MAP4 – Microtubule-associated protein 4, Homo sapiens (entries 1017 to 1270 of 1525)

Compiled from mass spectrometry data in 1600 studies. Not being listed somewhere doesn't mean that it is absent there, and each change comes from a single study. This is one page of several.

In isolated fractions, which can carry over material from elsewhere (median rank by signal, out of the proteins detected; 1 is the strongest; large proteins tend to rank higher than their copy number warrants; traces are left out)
* HEK293F cells, cytosol  no. 590 of 2900 (1 study)
* fetal cortex cerebroids, cellular CHAPS-soluble fraction  no. 580 of 2700 (1 study)
* iPSC-derived astrocytes, extracellular vesicles (Homo sapiens with JC polyomavirus)  no. 690 of 3600 (1 study)
* trophectoderm stem cells, nanovesicles  no. 540 of 2100 (1 study)
* RKO cells, culture medium  no. 560 of 2200 (1 study)
* HEK293T cells, microsomes  no. 950 of 6400 (1 study)
* Expi293F cells, extracellular vesicles  no. 640 of 2900 (1 study)
* U2OS cells, mitochondrial membranes  no. 730 of 3600 (1 study)
* SH-SY5Y cells, extracellular neuromelanin-like granules  no. 540 of 1900 (1 study)
* BxPC-3 cells, culture medium  no. 640 of 2600 (1 study)
* iPSC-derived astrocytes, extracellular vesicles  no. 760 of 3600 (1 study)
* nasal epithelial cells, mucus  no. 800 of 4000 (1 study)
* pancreatic cancer cell lines, cell surface  no. 780 of 3600 (1 study)
* HEK293 cells, chromatin  no. 890 of 4500 (1 study)
* liver, low-speed pellet  no. 830 of 3600 (1 study)
* fibroblasts, mitochondria  no. 670 of 2300 (1 study)
* IMR-90 cells, soluble fraction  no. 1200 of 7100 (1 study)
* umbilical vein endothelial cells, mitochondria (Homo sapiens with Acinetobacter baumannii)  no. 700 of 2600 (1 study)
* MDA-MB-468 cells, culture medium  no. 680 of 2400 (1 study)
* NCCIT cells, membranes  no. 830 of 3400 (1 study)
* vascular smooth muscle cells, extracellular vesicles  no. 880 of 3900 (1 study)
* A549 cells, late endosomes (Homo sapiens with Influenza A virus)  no. 1200 of 7200 (1 study)
* NBL-S cells, plasma membrane  no. 1000 of 4800 (1 study)
* HAP1 cells, mitochondria  no. 760 of 2700 (1 study)
* HEK293 cells, cytosol  no. 900 of 3500 (1 study)
* AMO-1 cells, cell surface  no. 900 of 3400 (1 study)
* bronchial epithelial cells, mucus  no. 980 of 4000 (1 study)
* kidney organoids, cellular fraction  no. 1000 of 4100 (1 study)
* MDA-MB-231 cells, membranes  no. 1100 of 4300 (1 study)
* HEK293 cells, Sarkosyl-soluble fraction  no. 970 of 3300 (1 study)
* Jurkat cells, extracellular vesicles  no. 1200 of 4600 (1 study)
* NLF cells, plasma membrane  no. 1200 of 4300 (1 study)
* SH-SY5Y cells, plasma membrane  no. 1300 of 4600 (1 study)
* SW480 cells, culture medium  no. 1400 of 5100 (1 study)
* MDA-MB-231 cells, nucleus  no. 1400 of 4600 (1 study)
* engineered vascular tissue, ECM-enriched extract (guanidine)  no. 1800 of 7800 (1 study)

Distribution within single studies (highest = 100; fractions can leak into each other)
* pleura cancer cell lines 100, kidney cancer cell lines 95, soft tissue cancer cell lines 94, haematopoietic and lymphoid cancer cell lines 86, down to biliary tract cancer cell lines 43
* hepatic stellate cells 100, liver sinusoidal endothelial cells 81, hepatocytes 23, Kupffer cells 11
* foreskin fibroblasts 100, induced pluripotent stem cells 38, embryoid bodies 35
* foreskin fibroblasts 100, embryonic stem cells 51, embryoid bodies 49
* SUP-B15 cells cell surface 100, SEM cells cell surface 95, TOM-1 cells cell surface 77, BEL-1 cells cell surface 50, down to RS4;11 cells cell surface 27
* SD-1 cells 100, NB4 cells 93, SIG-M5 cells 86, RS4;11 cells 78, down to UT-7 cells 30
* RPMI-7951 cells 100, G-361 cells 65, SK-MEL-3 cells 48, SH-4 cells 41, down to SK-MEL-1 cells 23
* DND-41 cells 100, NALM-6 cells 86, CCRF-HSB-2 cells 75, NALM-16 cells 75, down to COG-LL-355h cells 23
* CCRF-HSB-2 cells 100, COG-LL-355h cells 91, ALL-SIL cells 88, ALL-PO cells 86, down to TANOUE cells 33
* COR-L24 cells 100, KYSE-270 cells 85, SU.86.86 cells 70, TT cells 39
* HFE cells 100, NUGC cells 38, MKN cells 27
* HUVEC 100, iPSC-derived endothelial cells 65, induced pluripotent stem cells 10
* fractions of trophectoderm stem cells: whole 100, nanovesicles 7, extracellular vesicles 5
* white adipose tissue 100, adipocytes 95, stromal vascular fraction 38
* RPE1 cells 100, U2OS cells 70, HCT116 cells 56, HEK293T cells 40
* SNU-387 cells 100, HLE cells 100, SNU-182 cells 88, HLF cells 69, down to PLC/PRF/5 cells 33
* BLM cells 100, NCI-H1975 cells 94, SK-MEL-147 cells 63, LPS141 cells 62, down to Jurkat cells 25
* SW1990 cells 100, PANC-1 cells 96, MIA PaCa-2 cells 64, AsPC-1 cells 59, down to HPAC cells 50
* GAMG cells 100, U2OS cells 67, K562 cells 42, RKO cells 39, down to Jurkat cells 8
* HLE cells 100, SNU-387 cells 100, SNU-182 cells 88, PH5CH-LTm cells 69, down to PLC/PRF/5 cells 33
* NCI-H1975 cells culture medium 100, NCI-H23 cells culture medium 69, NCI-H1437 cells culture medium 25
* GIN31 cells 100, GIN28 cells 73, GIN8 cells 57, astrocytes 46
* pancreatic stellate cells 100, PANC-1 and stellate cell co-culture 38, PANC-1 cells 31
* pancreatic stellate cells 100, PANC-1 and stellate cell co-culture 46, PANC-1 cells 38
* SK-OV-3 cells 100, KURAMOCHI cells 82, ES-2 cells 58, NIH:OVCAR-3 cells 58, down to CaOV3 cells 36
* fractions of aorta: heparin cation exchange peak 100, whole extract 19, anion exchange late peak 8

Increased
* doxycycline-induced EWSR1-FLI1 knockdown vs untreated, in human A673 Ewing sarcoma cells with doxycycline-inducible EWSR1-FLI1 shRNA: 1.5× (n=3)
* SARS-CoV-2 infection (24 h) vs mock, in human Calu-3 cells: 1.6× (n=3)
* day 70 vs day 0 of differentiation, in human cerebral organoids derived from stem cells: 1.3× (n=4)
* day 120 vs day 0 of differentiation, in human cerebral organoids derived from stem cells: 1.5× (n=4)
* CSC-enriched spheroids in serum-free 3D culture vs adherent parental cells in serum-containing medium, in human HCT116 colorectal cancer cells: 1.5× (n=3)
* Barth syndrome vs non-failing donors, in left ventricular heart tissue of humans: 1.9× (n=13)
* HNF4A DNA-binding domain deletion vs wild type, at day 9, in hepatic progenitor cells (day 9 of differentiation) derived from human embryonic stem cells: 1.8× (n=4)
* 50 µM mitragynine (24 h) vs DMSO vehicle, in human HT-29 colorectal adenocarcinoma cells: 1.7× (n=5)
* poliovirus (4 h) vs mock, in polysomes isolated from human Huh7 cells: 1.6× (n=3)
* Zika virus infection vs mock, in empty-vector control cells, in human Huh7.5 hepatoma cells transduced with lentivirus: 1.8× (n=4)
* dengue virus 2 infection vs mock, in empty-vector control cells, in human Huh7.5 hepatoma cells transduced with lentivirus: 1.9× (n=5)
* induced hepatocytes vs iPSCs, both control, in induced hepatocytes differentiated from human iPSCs in culture vs human induced pluripotent stem cells: 1.6× (n=5)
* day 1 vs day 0 of neuronal differentiation, in H9 human embryonic stem cells differentiating into induced neurons by NGN2 induction: 1.3× (n=2)
* day 8 vs day 0 of neuronal differentiation, in H9 human embryonic stem cells differentiating into induced neurons by NGN2 induction: 1.3× (n=2)
* day 10 vs day 0 of neuronal differentiation, in H9 human embryonic stem cells differentiating into induced neurons by NGN2 induction: 1.3× (n=2)
* day 12 vs day 0 of neuronal differentiation, in H9 human embryonic stem cells differentiating into induced neurons by NGN2 induction: 1.3× (n=2)
* 9 days of differentiation vs undifferentiated iPSCs, in human iPSC-derived NGN2-induced glial-free excitatory neurons (igNeurons) differentiated from iPSCs: 1.7× (n=3)
* day 40 neurons vs undifferentiated iPSCs, in human iPSC-derived NGN2-induced glial-free excitatory neurons (igNeurons) differentiated from iPSCs: 1.6× (n=3)
* day 60 vs day 5 of maturation, wild type, in human iPSC-derived cardiomyocytes: 21× (n=3)
* day 60 vs day 5 of maturation, cTnC D65A mutant, in human iPSC-derived cardiomyocytes: 2.3× (n=3)
* iPSC-derived endothelial cells (day 21) vs undifferentiated iPSCs, in human iPSC-derived endothelial cells vs human induced pluripotent stem cells: 6.8× (n=3)
* IFNγ plus LPS vs IL-4 (48 h), in macrophages differentiated from human induced pluripotent stem cells: 1.7× (n=3)
* day 4 of differentiation vs day 0 iPSCs, in human Ff-I01 iPSCs differentiated into hepatocyte-like cells in 2D culture: 1.4× (n=2)
* day 21 of differentiation vs day 0 iPSCs, in human Ff-I01 iPSCs differentiated into hepatocyte-like cells in 2D culture: 1.5× (n=3)
* differentiation day 4 (96 h) vs proliferating myoblasts (day -1), in immortalized human KM155C25 skeletal muscle satellite cells: 1.4× (n=3)
* hepatocellular carcinoma tumor vs adjacent non-tumor tissue, in liver tissue from patients with hepatocellular carcinoma: 1.6× (n=124)
* hepatocellular carcinoma tumor vs matched adjacent non-tumor tissue, in liver tissue of hepatocellular carcinoma patients: 1.8× (n=8)
* lymphocyte-rich hepatocellular carcinoma vs adjacent normal tissue, in formalin-fixed paraffin-embedded liver tissue from patients with hepatocellular carcinoma: 2.5× (n=13)
* hepatocellular carcinoma tumor vs adjacent non-tumorous liver, in immune cell-depleted cell pellets (tumor, hepatocyte and stromal cells) from liver tissue of patients with hepatocellular carcinoma: 2.4× (n=29)
* day 15 of differentiation vs day 0, wild type, in human LUHMES cells differentiated towards neurons in culture: 1.6× (n=3)
* M1 macrophages vs monocytes, in monocyte-derived myeloid cells from healthy human blood donors vs monocytes from healthy human blood donors: 3.3× (n=3)
* M2 macrophages vs monocytes, in monocyte-derived myeloid cells from healthy human blood donors vs monocytes from healthy human blood donors: 3.5× (n=3)
* TGF-β1 (10 days) vs untreated, in human MCF10A cells: 1.4× (n=2)
* palbociclib (7 days) vs DMSO, in serum-containing medium, in human MDA-MB-231 breast cancer cells: 1.6× (n=2)
* palbociclib (7 days) vs DMSO, serum-free medium for the last 24 h, in human MDA-MB-231 breast cancer cells: 1.6× (n=3)
* palbociclib (7 days) vs DMSO, in serum-free culture medium of human MDA-MB-231 breast cancer cells: 1.9× (n=3)
* radioresistant vs parental (radiosensitive), in human MDA-MB-231 triple-negative breast cancer cells: 1.6× (n=3)
* doxycycline-induced CDS2 knockout vs DMSO vehicle, in human MP41 uveal melanoma cells expressing Cas9 with a doxycycline-inducible CDS2 sgRNA: 1.3× (n=3)
* neural progenitor cells vs pluripotent stem cells, in neural progenitor cells differentiated from human induced pluripotent stem cells vs human induced pluripotent stem cells: 2.1× (n=6)
* 3D neurosphere culture vs 2D monolayer culture, in iPSC-derived neural stem cells from human donors: 1.7× (n=5)
* pancreatic ductal adenocarcinoma vs normal, in formalin-fixed paraffin-embedded pancreas tissue from people: 2× (n=9)
* day 8 vs day 0 of neuronal induction, 2D culture, in human ReNcell neural stem cells differentiated into neurons: 1.4× (n=2)
* day 18 vs day 0 of neuronal induction, 2D culture, in human ReNcell neural stem cells differentiated into neurons: 1.3× (n=2)
* HFrEF with right ventricular dysfunction vs non-failing donor hearts, in right ventricular myocardium of human hearts: 1.5× (n=10)
* differentiated vs undifferentiated, wild type, in human SH-SY5Y neuroblastoma cells: 1.5× (n=3)
* FT671 vs DMSO, undifferentiated, in human SH-SY5Y neuroblastoma cells: 1.5× (n=3)

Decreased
* actinomycin D + nutlin-3a vs untreated, in human A549 lung carcinoma cells (lysate): 2.9× (n=3)
* HIV-1 and SARS-CoV-2 co-infection vs mock, in primary human brain astrocytes cultured from healthy cortical tissue: 1.3× (n=3)
* ARDS vs healthy control, in sorted CD14++CD16- classical blood monocytes of adults: 2.6× (n=4)
* adipogenic differentiation (14 days) vs undifferentiated, in human bone marrow-derived mesenchymal stromal cells expanded in culture: 5× (n=5)
* KIF3A knockdown vs control siRNA, in human BT-12 atypical teratoid/rhabdoid tumor cells: 1.8× (n=4)
* KIF3A knockdown vs control siRNA, in human CHLA-266 atypical teratoid/rhabdoid tumor cells: 1.6× (n=4)
* cortical organoids (IDMA medium) vs undifferentiated iPSCs, in 10-week cortical organoids differentiated from human induced pluripotent stem cells vs human induced pluripotent stem cells (UCLiOO017-A-1 line): 1.8× (n=3)
* cortical organoids (BrainPhys medium) vs undifferentiated iPSCs, in 10-week cortical organoids differentiated from human induced pluripotent stem cells vs human induced pluripotent stem cells (UCLiOO017-A-1 line): 3.4× (n=3)
* FBL knockdown vs scrambled control, 96 h, in cultured human cells: 1.5× (n=3)
* 30 days of differentiation vs undifferentiated stem cells, in human neocortex-derived neuroepithelial stem cell cultures: 1.6× (n=3)
* 60 days of differentiation vs undifferentiated stem cells, in human neocortex-derived neuroepithelial stem cell cultures: 2.8× (n=3)
* rosiglitazone vs solvent control, in adipocytes differentiated in culture from stromal vascular fraction cells of human subcutaneous adipose tissue: 1.6× (n=7)
* Barrett's esophagus vs normal esophagus, in esophageal biopsies from humans: 1.6× (n=5)
* NDUFB10 knockout vs wild type, in human HEK293T cells: 1.6× (n=3)
* MG132 vs DMSO in complete medium, in human HEK293T cells: 1.7× (n=4)
* MG132 vs DMSO in cysteine-free medium, in human HEK293T cells: 2× (n=4)
* HCMV infection (72 h) vs mock, in wild-type cells, in human HFF-1 foreskin fibroblasts: 1.7× (n=4)
* HCMV infection (72 h) vs mock, in ZAP knockout cells, in human HFF-1 foreskin fibroblasts: 1.6× (n=4)
* narciclasine (24 h) vs DMSO, in human HMC3 microglial cells: 1.9× (n=3)
* Torin2 (24 h) vs DMSO, in human HMC3 microglial cells: 2× (n=3)
* ATG12 knockout vs wild type, in day-12 induced neurons derived from human H9 embryonic stem cells: 1.4× (n=3)
* iPSC 201B7 vs parental dermal fibroblasts, in human induced pluripotent stem cells 201B7 vs human dermal fibroblasts HDF1388 in culture: 2× (n=3)
* aneurysm tissue without thrombus vs control aorta, in infrarenal abdominal aorta tissue from human adults: 2.9× (n=5)
* HSV-1 (MOI 0.1, 5 days) vs mock infection, in human iPSC-derived (KOLF2.1J) neurons differentiated for 21 days: 3× (n=3)
* HSV-1 (MOI 1, 5 days) vs mock infection, in human iPSC-derived (KOLF2.1J) neurons differentiated for 21 days: 4.2× (n=3)
* HSV-1 (MOI 5, 5 days) vs mock infection, in human iPSC-derived (KOLF2.1J) neurons differentiated for 21 days: 2.3× (n=3)
* day 7 of differentiation vs day 0 iPSCs, in human Ff-I01 iPSCs differentiated into hepatocyte-like cells in 2D culture: 1.3× (n=3)
* imatinib-resistant ImR vs parental K562, both drug-free, in human K562 chronic myeloid leukemia cells and their imatinib-resistant derivative ImR: 1.5× (n=4)
* LNCaP prostate cancer cells vs benign RWPE-1 cells, both in MEM, in human LNCaP prostate cancer cells vs human RWPE-1 benign prostate epithelial cells: 2× (n=3)
* fibrotic uninvolved airways vs non-fibrotic control airways, in airway cells laser-microdissected from human lung tissue sections: 2× (n=6)
* fibrotic honeycomb airways vs non-fibrotic control airways, in airway cells laser-microdissected from human lung tissue sections: 2.8× (n=6)
* large cell neuroendocrine carcinoma vs adenocarcinoma, in early-stage non-small cell lung cancer tumours: 1.3× (n=10)
* day 21 neural stem cells vs day 0 iPSCs, in 3D neural stem cell spheroids derived from human SBAD2 iPSCs by neural induction vs human SBAD2 induced pluripotent stem cells: 1.8× (n=5)
* 500 nM brequinar (7 days) vs DMSO, in human PaTu-8902 pancreatic cancer cells: 1.4× (n=3)
* prostate cancer (all five grades pooled) vs benign prostatic hyperplasia, in prostate tissue from men after radical prostatectomy: 2.6× (n=5)
* day 18 vs day 0 of neuronal induction, 3D culture, in human ReNcell neural stem cells differentiated into neurons: 1.5× (n=2)
* 2 days after wounding vs 1 day after wounding, in full-thickness skin biopsies from leg wounds of healthy older adults: 1.9× (n=14)
* 7 days after wounding vs 1 day after wounding, in full-thickness skin biopsies from leg wounds of healthy older adults: 1.7× (n=14)
* periprosthetic joint infection vs non-infectious arthroplasty failure, in sonicate fluid from arthroplasty components removed at revision surgery from people: 2.9× (n=24)
* TNF plus cycloheximide (24 h) vs before treatment, in culture supernatant of human THP-1 cells: 1.7× (n=4)
* etoposide-resistant WERI-ETOR vs parental WERI-RB1, in human WERI-RB1 retinoblastoma cells: 1.7× (n=5)

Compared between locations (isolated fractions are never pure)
* primary adipocytes vs stromal vascular fraction, in Homo sapiens: 2.5× higher (n=7)
* heparin cation exchange peak vs protein extract, in guanidine-HCl extracts of thoracic aortic aneurysm tissue from patients: 5.2× higher (n=4)
* blood outgrowth endothelial cells vs umbilical vein endothelial cells, both untreated, in Homo sapiens: 1.6× higher (n=3)
* density fraction 4 (endo-lysosomal-enriched EVs) vs fraction 1 (plasma membrane-enriched EVs), in extracellular vesicles isolated by density gradient from postmortem brain tissue of individuals with Alzheimer's disease: 2.1× lower (n=8)
* density fraction 7 (mitochondria-enriched EVs) vs fraction 4 (endo-lysosomal-enriched EVs), in extracellular vesicles isolated by density gradient from postmortem brain tissue of individuals with Alzheimer's disease: 1.9× lower (n=8)
* density fraction 8 vs fraction 1, in extracellular vesicles isolated by density gradient from postmortem brain tissue of individuals with Alzheimer's disease: 4.5× lower (n=5)
* immune-enriched vs tumor-enriched cellular neighborhood, in archival FFPE triple-negative breast cancer tissue, laser-microdissected cellular neighborhoods: 1.5× lower (n=4)
* cancer-associated fibroblasts vs cancer cell lines, in Homo sapiens: 2.2× higher (n=3)
* nucleus vs cytosol, resting cells, in Homo sapiens CD4+ T cells: 1.7× lower (n=3)
* membrane/organelle fraction vs cytosol, resting cells, in Homo sapiens CD4+ T cells: 2.6× lower (n=3)
* artery vs adjacent parenchyma, non-demented control, in Homo sapiens: 2.9× higher (n=4)
* isolated cerebral vessels vs bulk cortical tissue, in cortical brain tissue of healthy adult humans: 3.3× lower (n=4)
* cortical plate vs ventricular zone, in microdissected layers of human developing neocortex: 2.2× lower (n=4, technical repeats)
* nucleus vs cytoplasm in mock-infected cells, in Homo sapiens cultured cells: 2.3× lower (n=4)
* embryonic stem cells vs foreskin fibroblasts, in Homo sapiens: 2.4× lower (n=3)
* epithelium overlying fibroblastic foci vs IPF alveoli, in laser-capture microdissected formalin-fixed lung tissue from humans: 1.6× lower (n=11)
* fibroblastic foci vs IPF alveoli, in laser-capture microdissected formalin-fixed lung tissue from humans: 2.3× higher (n=12)
* fibroblasts vs iPSCs, in Homo sapiens: 2.6× higher (n=3)
* foreskin fibroblasts vs H9 embryonic stem cells, in Homo sapiens: 2× higher (n=3)
* foreskin fibroblasts vs HS980 embryonic stem cells, in Homo sapiens: 1.6× higher (n=3)
* nuclear vs cytoplasmic fraction, mock-infected, in Homo sapiens foreskin fibroblasts: 6.5× lower (n=3)
* nuclear fraction vs cytoplasmic fraction, in Homo sapiens HEK293F cells: 6.8× lower (n=4)
* microsomes vs cell lysate, in human HEK293T cells expressing cleavable epitope-tagged REEP5: 1.6× lower (n=3)
* microsomes vs cell lysate, in human HEK293T cells expressing cleavable epitope-tagged SEC61b: 1.6× lower (n=3)
* hepatic stellate cells vs hepatocytes, in Homo sapiens: 4.4× higher (n=3)
* HUVECs vs iPSCs, in Homo sapiens: 10× higher (n=3)
* neurites vs somata, wild-type ZNF804A, in Homo sapiens iPSC-derived cortical neurons: 2.2× higher (n=5)
* KURAMOCHI vs OVSAHO cells, in Homo sapiens: 1.8× higher (n=6)
* KURAMOCHI vs CAOV3 cells, in Homo sapiens: 2.2× higher (n=6)
* CD44-negative GLAST-negative oligodendrocyte-like cells vs CD44-positive GLAST-positive astrocyte-like cells, in sorted cells of the IDH1-mutant astrocytoma-derived line LGG275 after growth factor withdrawal: 1.5× lower (n=3)
* liver sinusoidal endothelial cells vs hepatocytes, in Homo sapiens: 3.5× higher (n=3)
* MoVes vs small EVs, in extracellular vesicles from human MDA-MB-231 breast cancer cells: 1.8× lower (n=3)
* monocytes vs CD8+ T cells, in Homo sapiens: 2× lower (n=4)
* hSYN1::dTomato+ neurons vs SOX2::EGFP+ progenitors at day 60, in Homo sapiens: 1.7× lower (n=3)
* hSYN1::dTomato+ neurons vs SOX2::EGFP+ progenitors at day 90, in Homo sapiens: 1.5× lower (n=3)
* stroma vs tumor epithelium, in Homo sapiens: 3.3× higher (n=15)
* regulatory T cells vs conventional CD4+ T cells, in Homo sapiens: 1.7× higher (n=3)
* skull vs pelvis, in Homo sapiens: 3.2× higher (n=15)
* small membrane-bound remnants vs cell lysate, in human SW620 colorectal cancer cells: quantified only in SW620 lysate (n=3)
* extruded nanovesicles vs whole cell lysate, in Homo sapiens trophectoderm stem cells: 17× lower (n=5)
* extracellular vesicles vs whole cell lysate, in Homo sapiens trophectoderm stem cells: 20× lower (n=6)
* whole adipose tissue vs stromal vascular fraction, in Homo sapiens: 2.7× higher (n=7)
* white matter vs cortex in control brain, in laser-microdissected formalin-fixed post-mortem human brain tissue: 2× higher (n=3)

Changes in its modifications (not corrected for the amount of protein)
* K1038 acetylation (P27816): KANSL2 knockout vs wild type, in human JJN3 multiple myeloma cells: 1.8× lower (n=4)
* K262 ubiquitylation (GlyGly on lysine) (P27816): atrial fibrillation vs sinus rhythm, in left atrial appendage tissue of patients undergoing cardiac valve surgery: 2× higher (n=3)
* K312 ubiquitylation (GlyGly on lysine) (P27816): atrial fibrillation vs sinus rhythm, in left atrial appendage tissue of patients undergoing cardiac valve surgery: 2.1× higher (n=3)
* K368 acetylation (P27816): KANSL2 knockout vs wild type, in human JJN3 multiple myeloma cells: 1.5× lower (n=4)
* K838 acetylation (P27816): KANSL2 knockout vs wild type, in human JJN3 multiple myeloma cells: 1.4× lower (n=4)
* K847 acetylation (P27816): KANSL2 knockout vs wild type, in human JJN3 multiple myeloma cells: 1.5× lower (n=4)
* K933 acetylation (P27816): HDAC3 knockout with catalytically inactive HDAC3 vs wild type, in human HAP1 cells: 1.4× lower (n=3)
* S1000 phosphorylation (P27816): Prostetin (250 nM, 1 h) vs DMSO, both stimulated with bFGF, in human D425 medulloblastoma cells: 1.3× lower (n=3)
* S1000 phosphorylation (P27816): okadaic acid vs untreated, in human retinal pigment epithelial cells: 2.5× higher (n=3)
* S1073 phosphorylation (P27816): CT45 siRNA vs control siRNA, carboplatin, in human 59M ovarian cancer cells: 2× lower (n=4)
* S1073 phosphorylation (P27816): SARS-CoV-2 infection (24 h) vs mock, in human A549-ACE2 cells: 2.5× lower (n=3)
* S1073 phosphorylation (P27816): 30 min anti-IgM stimulation vs unstimulated, both with DMSO solvent, in human BL-2 Burkitt lymphoma cells: 1.8× lower (n=2)
* S1073 phosphorylation (P27816): CRP-XL (10 µg/ml, 5 min) vs resting, in washed blood platelets from healthy adult volunteers: 1.3× lower (n=5)
* S1073 phosphorylation (P27816): Salmonella infection (30 min) vs uninfected, in human HCT116 cells: 1.9× lower (n=3)
* S1073 phosphorylation (P27816): Salmonella infection for 2 h vs 30 min, in human HCT116 cells: 1.6× higher (n=3)
* S1073 phosphorylation (P27816): monkeypox virus infection (12 h) vs mock, in human foreskin fibroblast HFF-1 cells: 1.8× lower (n=5)
* S1073 phosphorylation (P27816): monkeypox virus infection (24 h) vs mock, in human foreskin fibroblast HFF-1 cells: 3.1× lower (n=5)
* S1073 phosphorylation (P27816): activation for 15 min vs unstimulated, in human Jurkat T cells: 1.6× lower (n=3)
* S1073 phosphorylation (P27816): vvDD-IL2 vaccinia virus infection vs mock, in human PANC-1 pancreatic carcinoma cells: 1.6× lower (n=4)
* S1073 phosphorylation (P27816): USP7 inhibitor (4 h) vs untreated, in human retinal pigment epithelial cells: 1.5× higher (n=2)
* S1073 phosphorylation (P27816): okadaic acid vs untreated, in human retinal pigment epithelial cells: 2.3× higher (n=3)
* S1073 phosphorylation (P27816): DYRK1A(WT)-SFB overexpression vs parental, in human RPE-1 retinal pigment epithelial cells: 1.7× higher (n=4)
* S1073 phosphorylation (P27816): kinase-dead DYRK1A(K188R)-SFB vs wild-type DYRK1A-SFB overexpression, in human RPE-1 retinal pigment epithelial cells: 1.5× lower (n=4)
* S1073 phosphorylation (P27816): 2 µM rosiglitazone vs solvent control, in differentiated human SGBS adipocytes at day 12: 3.2× lower (n=4)
* S1073 phosphorylation (P27816): differentiated adipocytes (solvent) vs preadipocytes, in differentiated human SGBS adipocytes at day 12 vs human SGBS preadipocytes: 2.5× higher (n=4)
* S1073 phosphorylation (P27816): lipid-tethered Siglec-9 glycopolypeptide vs vehicle, both with LPS for 5 min, in CMAS knockout THP-1 macrophages stimulated with LPS: 1.3× lower (n=3)
* S1145 phosphorylation (P27816): ARS-1620 (24 h) vs DMSO, in human MIA PaCa-2 pancreatic cancer cells grown in 3D ultra-low adherence culture: 5.8× higher (n=3)
* S1145 phosphorylation (P27816): cisplatin for 24 h vs untreated, V5 control cells, in human OVCAR5 ovarian cancer cells: quantified only in V5 untreated (n=4)
* S1151 phosphorylation (P27816): monkeypox virus infection (24 h) vs mock, in human foreskin fibroblast HFF-1 cells: 3.1× higher (n=5)
* S1151 phosphorylation (P27816): cisplatin for 24 h vs untreated, V5 control cells, in human OVCAR5 ovarian cancer cells: 1.9× lower (n=4)
* S1151 phosphorylation (P27816): cisplatin for 24 h vs untreated, V5-CT45 cells, in human OVCAR5 ovarian cancer cells: 2.6× lower (n=4)
* S1151 phosphorylation (P27816): 8 days vs 0 min of differentiation, in human pluripotent stem cells differentiating into cerebral organoids: 1.3× higher (n=4)
* S14 phosphorylation (P27816): 30 min anti-IgM stimulation vs unstimulated, both with DMSO solvent, in human BL-2 Burkitt lymphoma cells: 1.4× higher (n=2)
* S14 phosphorylation (P27816): Salmonella infection (30 min) vs uninfected, in human HCT116 cells: 1.8× higher (n=3)
* S14 phosphorylation (P27816): Salmonella infection (2 h) vs uninfected, in human HCT116 cells: 1.9× higher (n=3)
* S14 phosphorylation (P27816): vvDD-IL2 vaccinia virus infection vs mock, in human PANC-1 pancreatic carcinoma cells: 3.9× higher (n=4)
* S14 phosphorylation (P27816): GLP-1 (100 nM) vs buffer with 10 mM glucose, in human pancreatic islets from an organ donor: 2.8× lower (n=4)
* S230 phosphorylation (P27816): vvDD-IL2 vaccinia virus infection vs mock, in human PANC-1 pancreatic carcinoma cells: 2.3× higher (n=4)
* S280 phosphorylation (P27816): 10% serum (10 min) vs untreated, in human DLD-1 cells: 1.8× lower (n=4)
* S280 phosphorylation (P27816): osimertinib-resistant AZR3 vs sensitive parental, both treated with 50 nM osimertinib for 1 h, in human H1975 lung adenocarcinoma cells: 2.4× lower (n=3)
* S280 phosphorylation (P27816): osimertinib-resistant AZR4 vs sensitive parental, both treated with 50 nM osimertinib for 1 h, in human H1975 lung adenocarcinoma cells: 2.8× lower (n=3)
* S280 phosphorylation (P27816): advanced heart failure vs non-failing control, in left ventricle myocardium of adult humans: 3.2× higher (n=8)
* S280 phosphorylation (P27816): activation for 15 min vs unstimulated, in human Jurkat T cells: 2.9× higher (n=3)
* S280 phosphorylation (P27816): activation for 6 h vs unstimulated, in human Jurkat T cells: 3.1× higher (n=3)
* S280 phosphorylation (P27816): activation for 18 h vs unstimulated, in human Jurkat T cells: 2.2× higher (n=3)
* S280 phosphorylation (P27816): kinase-dead DYRK1A(K188R)-SFB vs wild-type DYRK1A-SFB overexpression, in human RPE-1 retinal pigment epithelial cells: 1.4× higher (n=4)
* S280 phosphorylation (P27816): 2 µM rosiglitazone vs solvent control, in differentiated human SGBS adipocytes at day 12: 2.2× lower (n=4)
* S280 phosphorylation (P27816): differentiated adipocytes (solvent) vs preadipocytes, in differentiated human SGBS adipocytes at day 12 vs human SGBS preadipocytes: 1.8× higher (n=4)
* S280 phosphorylation (P27816): 4 days vs 0 min of differentiation, in human pluripotent stem cells differentiating into cerebral organoids: 1.5× lower (n=4)
* S280 phosphorylation (P27816): lipid-tethered Siglec-9 glycopolypeptide vs vehicle, both with LPS for 5 min, in CMAS knockout THP-1 macrophages stimulated with LPS: 1.9× higher (n=3)
* S295 phosphorylation (P27816): 10% serum (10 min) vs untreated, in human ML-1 cells: 8.6× higher (n=4)
* S295 phosphorylation (P27816): vvDD-IL2 vaccinia virus infection vs mock, in human PANC-1 pancreatic carcinoma cells: 1.9× higher (n=4)
* S295 phosphorylation (P27816): okadaic acid vs untreated, in human retinal pigment epithelial cells: 3.7× higher (n=3)
* S330 phosphorylation (P27816): USP7 inhibitor (2 h) vs untreated, in human retinal pigment epithelial cells: 1.4× higher (n=3)
* S330 phosphorylation (P27816): okadaic acid vs untreated, in human retinal pigment epithelial cells: 1.8× higher (n=3)
* S358 phosphorylation (P27816): 30 min anti-IgM stimulation vs unstimulated, both with DMSO solvent, in human BL-2 Burkitt lymphoma cells: 1.3× lower (n=2)
* S358 phosphorylation (P27816): calcium ionophore-derived EVs (30 min) vs PBS, in human HMEC-1 microvascular endothelial cells: 2.3× lower (n=3)
* S358 phosphorylation (P27816): overnight delay vs direct processing, both snap-frozen, in mononuclear cells from acute myeloid leukemia patient blood, snap-frozen: 3.4× lower (n=2)
* S358 phosphorylation (P27816): MRTX1257 (24 h) vs DMSO, in human MIA PaCa-2 pancreatic cancer cells: 1.4× lower (n=4)
* S358 phosphorylation (P27816): brigatinib (2.5 µM, 24 h) vs untreated, in human OVCAR-8 ovarian cancer cells: 1.4× higher (n=3)
* S358 phosphorylation (P27816): USP7 inhibitor (2 h) vs untreated, in human retinal pigment epithelial cells: 1.6× lower (n=3)
* S358 phosphorylation (P27816): USP7 inhibitor (4 h) vs untreated, in human retinal pigment epithelial cells: 1.6× lower (n=2)